**FYPP1 (Phytochrome-associated serine/threonine-protein phosphatase 1), Arabidopsis thaliana**

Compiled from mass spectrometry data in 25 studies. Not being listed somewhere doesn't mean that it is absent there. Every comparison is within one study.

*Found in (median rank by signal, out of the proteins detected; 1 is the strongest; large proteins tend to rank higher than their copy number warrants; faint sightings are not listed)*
* cell suspension culture; rank 930 of 4800 (1 study)
* mature pollen; rank 1500 of 3700 (1 study)
* shoot; rank 1700 of 4800 (4 studies, 1200 to 3500)
* root; rank 2000 of 6600 (5 studies, 1400 to 3300)
* seed; rank 2600 of 7800 (1 study)
* seedling; rank 2100 of 4300 (8 studies, middle half 1700 to 2500)
* leaf; rank 2100 of 3200 (3 studies, 1900 to 2200)
* whole plant; rank 4100 of 7700 (2 studies, 3400 to 4800)

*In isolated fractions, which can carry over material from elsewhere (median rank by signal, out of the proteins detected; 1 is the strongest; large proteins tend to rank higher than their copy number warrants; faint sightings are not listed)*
* cell suspension culture, soluble fraction; rank 1600 of 6000 (1 study)

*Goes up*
* Arabidopsis thaliana plants; carbon starvation vs control with carbon, in atg8 nine-gene mutant: 1.6x (n=4)

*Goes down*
* seeds of Arabidopsis thaliana accession Cvi-0 vs seeds of Arabidopsis thaliana accession Col-0; Cvi-0 vs Col-0, imbibed seeds, monosomal fraction: 5x (n=3)

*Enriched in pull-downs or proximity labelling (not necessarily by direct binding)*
* streptavidin pull-downs of biotinylated proteins from 4-day-old Arabidopsis thaliana seedlings; PNET1-TurboID pull-down vs wild type: quantified only in PNET1-TurboID (n=2)